# Proteins detected in mouse feces (metaproteome)

Fecal pellets from mice were collected at several times of day over several days and analysed by shotgun proteomics. Identified proteins came from the mouse, gut bacteria and soybean. Results from all collection times are combined here to describe what feces contain overall.

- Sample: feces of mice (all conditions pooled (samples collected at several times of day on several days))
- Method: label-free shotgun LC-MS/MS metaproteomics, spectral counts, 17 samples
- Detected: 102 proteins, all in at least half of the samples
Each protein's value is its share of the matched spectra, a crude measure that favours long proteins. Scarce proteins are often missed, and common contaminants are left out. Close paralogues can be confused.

Muc2 (Mucin-2): 49000 ppm, found in 16 of 17; Itln1 (Intelectin-1a): 41000 ppm; Clca1 (Calcium-activated chloride channel regulator 1): 32000 ppm; Alb (Albumin): 30000 ppm; Krt8 (Keratin, type II cytoskeletal 8): 27000 ppm; Anxa4 (Annexin A4): 27000 ppm; Sis (Sucrase-isomaltase, intestinal): 20000 ppm; Ca6 (Carbonic anhydrase 6): 19000 ppm; Cdhr2 (Cadherin-related family member 2): 19000 ppm; Gp2 (Pancreatic secretory granule membrane major glycoprotein GP2): 19000 ppm, found in 16 of 17; Krt19 (Keratin, type I cytoskeletal 19): 19000 ppm, found in 15 of 17.
Enpp3 (Ectonucleotide pyrophosphatase/phosphodiesterase family member 3): 19000 ppm, found in 14 of 17; Pigr (Polymeric immunoglobulin receptor): 19000 ppm; Enpep (Glutamyl aminopeptidase): 16000 ppm; Pnlip (Pancreatic triacylglycerol lipase): 15000 ppm; Actb (Actin, cytoplasmic 1): 14000 ppm, found in 14 of 17; Cuzd1 (CUB and zona pellucida-like domain-containing protein 1): 13000 ppm, found in 16 of 17; Anpep (Aminopeptidase N): 13000 ppm; Cdh17 (Cadherin-17): 13000 ppm, found in 9 of 17; Klk1 (Kallikrein-1): 12000 ppm, found in 15 of 17; Naaladl1 (Aminopeptidase NAALADL1): 11000 ppm, found in 10 of 17; Mptx2 (Pentraxin family member): 11000 ppm, found in 15 of 17.
H2bu2 (H2B.U histone 2): 10000 ppm, found in 16 of 17; Zg16 (Zymogen granule membrane protein 16): 10000 ppm; Dpp4 (Dipeptidyl peptidase 4): 10000 ppm, found in 12 of 17; Mme (Neprilysin): 10000 ppm, found in 16 of 17; Ywhaz (14-3-3 protein zeta/delta): 10000 ppm, found in 16 of 17; Leg1 (Protein LEG1 homolog): 9400 ppm, found in 9 of 17; Pnliprp2 (Pancreatic lipase-related protein 2): 9300 ppm; Vil1 (Villin-1): 8700 ppm, found in 10 of 17; Actn4 (Alpha-actinin-4): 8500 ppm, found in 15 of 17; Slc44a4 (Choline transporter-like protein 4): 8500 ppm; Slc3a1 (Amino acid transporter heavy chain SLC3A1): 7500 ppm.
Cyp2c55 (Cytochrome P450 2C55): 7500 ppm, found in 15 of 17; Anxa2 (Annexin A2): 7400 ppm, found in 9 of 17; Dmbt1 (Scavenger receptor cysteine-rich domain-containing protein DMBT1): 7300 ppm, found in 11 of 17; Mep1b (Meprin A subunit beta): 7200 ppm, found in 9 of 17; Maoa (Amine oxidase [flavin-containing] A): 6600 ppm, found in 13 of 17; Ca2 (Carbonic anhydrase 2): 6400 ppm, found in 14 of 17; Anxa13 (Annexin A13): 6200 ppm, found in 9 of 17; Myo1a (Unconventional myosin-Ia): 6100 ppm, found in 16 of 17; Alpi (Alkaline phosphatase): 5900 ppm; Slc25a5 (ADP/ATP translocase 2): 5900 ppm, found in 15 of 17; Cndp2 (Cytosolic non-specific dipeptidase): 5700 ppm, found in 9 of 17.
Clca4a (Calcium-activated chloride channel regulator 4A): 5600 ppm, found in 15 of 17; Plb1 (Phospholipase B1, membrane-associated): 5500 ppm, found in 14 of 17; Dpep1 (Dipeptidase 1): 5200 ppm, found in 15 of 17; Asah2 (Neutral ceramidase): 5200 ppm, found in 9 of 17; Aldh2 (Aldehyde dehydrogenase, mitochondrial): 4800 ppm, found in 15 of 17; Reg3b (Regenerating islet-derived protein 3-beta): 4700 ppm, found in 12 of 17; Atp1a1 (Sodium/potassium-transporting ATPase subunit alpha-1): 4600 ppm; P01843 (Ig lambda-1 chain C region): 4500 ppm, found in 12 of 17; Cpb1 (Carboxypeptidase B): 4400 ppm, found in 9 of 17; Ugt1a7 (UDP-glucuronosyltransferase 1A7): 4400 ppm, found in 13 of 17; Epcam (Epithelial cell adhesion molecule): 4300 ppm, found in 13 of 17.
Dstn (Destrin): 4200 ppm, found in 15 of 17; Ighv1-81 (Immunoglobulin heavy variable 1-81): 4200 ppm, found in 9 of 17; Tkt (Transketolase): 4100 ppm, found in 13 of 17; Atp5f1a (ATP synthase F(1) complex subunit alpha, mitochondrial): 4000 ppm, found in 11 of 17; Ca1 (Carbonic anhydrase 1): 4000 ppm, found in 15 of 17; Lgals4 (Galectin-4): 4000 ppm, found in 9 of 17; Atp5f1b (ATP synthase F(1) complex catalytic subunit beta, mitochondrial): 3900 ppm, found in 11 of 17; H4c1 (Histone H4): 3800 ppm, found in 9 of 17; Igha (Immunoglobulin heavy constant alpha): 3700 ppm, found in 9 of 17; Myh9 (Myosin-9): 3700 ppm, found in 11 of 17; Myl11 (Myosin regulatory light chain 11): 3600 ppm, found in 9 of 17.
Ggh (Gamma-glutamyl hydrolase): 3500 ppm, found in 9 of 17; Atp2a1 (Sarcoplasmic/endoplasmic reticulum calcium ATPase 1): 3400 ppm, found in 11 of 17; Sdha (Succinate dehydrogenase [ubiquinone] flavoprotein subunit, mitochondrial): 3300 ppm, found in 13 of 17; Abcb1a (ATP-dependent translocase ABCB1): 3300 ppm, found in 12 of 17; Uqcrc1 (Cytochrome b-c1 complex subunit 1, mitochondrial): 3200 ppm, found in 12 of 17; Slc25a3 (Solute carrier family 25 member 3): 3100 ppm, found in 12 of 17; Mep1a (Meprin A subunit alpha): 3100 ppm, found in 11 of 17; Amy2a5 (Pancreatic alpha-amylase 2a5): 3000 ppm, found in 12 of 17; Eef1a1 (Elongation factor 1-alpha 1): 2900 ppm, found in 9 of 17; P4hb (Protein disulfide-isomerase): 2900 ppm, found in 9 of 17; Ywhae (14-3-3 protein epsilon): 2600 ppm, found in 12 of 17.
Igkv8-30 (ENSMUSG00000076577 protein): 2600 ppm, found in 10 of 17; Eps8l3 (Epidermal growth factor receptor kinase substrate 8-like protein 3): 2500 ppm, found in 10 of 17; Lgals3bp (Galectin-3-binding protein): 2400 ppm, found in 9 of 17; Serpina1e (Alpha-1-antitrypsin 1-5): 2400 ppm, found in 9 of 17; Ociad2 (OCIA domain-containing protein 2): 2300 ppm, found in 12 of 17; Tspan8 (Tetraspanin-8): 2300 ppm, found in 9 of 17; Nme2 (Nucleoside diphosphate kinase B): 2300 ppm, found in 10 of 17; Atp1b1 (Sodium/potassium-transporting ATPase subunit beta-1): 2200 ppm, found in 9 of 17; Gmds (GDP-mannose 4,6 dehydratase): 2200 ppm, found in 9 of 17; Npc1l1 (NPC1-like intracellular cholesterol transporter 1): 2100 ppm, found in 11 of 17; Mgst3 (Glutathione S-transferase 3, mitochondrial): 2000 ppm, found in 9 of 17.
Prss2 (Anionic trypsin-2): 1900 ppm, found in 9 of 17; Ceacam1 (Cell adhesion molecule CEACAM1): 1800 ppm, found in 9 of 17; Pfn1 (Profilin-1): 1800 ppm, found in 9 of 17; 1810065E05Rik (UPAR/Ly6 domain-containing protein): 1800 ppm, found in 9 of 17; Akp3 (Alkaline phosphatase): 1800 ppm, found in 10 of 17; Cdh1 (Cadherin-1): 1700 ppm, found in 9 of 17; H2-Aa (H-2 class II histocompatibility antigen, A-B alpha chain): 1700 ppm, found in 10 of 17; Anxa5 (Annexin A5): 1700 ppm, found in 11 of 17; Tubb4b (Tubulin beta-4B chain): 1600 ppm, found in 9 of 17; Aoc1 (Diamine oxidase [copper-containing]): 1600 ppm, found in 10 of 17; Gpd2 (Glycerol-3-phosphate dehydrogenase, mitochondrial): 1300 ppm, found in 9 of 17.
Idh2 (Isocitrate dehydrogenase [NADP], mitochondrial): 1300 ppm, found in 9 of 17; Acsf2 (Medium-chain acyl-CoA ligase ACSF2, mitochondrial): 1300 ppm, found in 9 of 17; Hadh (Hydroxyacyl-coenzyme A dehydrogenase, mitochondrial): 1300 ppm, found in 9 of 17.

Host proteins dominate the list. They include intestinal mucus components (Muc2, Itln1, Clca1, Zg16), small-intestinal brush-border enzymes (sucrase-isomaltase, aminopeptidase N, Dpp4, neprilysin, alkaline phosphatase) and pancreatic secretions (Gp2, pancreatic lipase, Cuzd1, Pnliprp2). Bacterial proteins are fewer, and soybean-derived proteins most likely come from the chow. Values are each protein's share of spectral counts, not absolute amounts.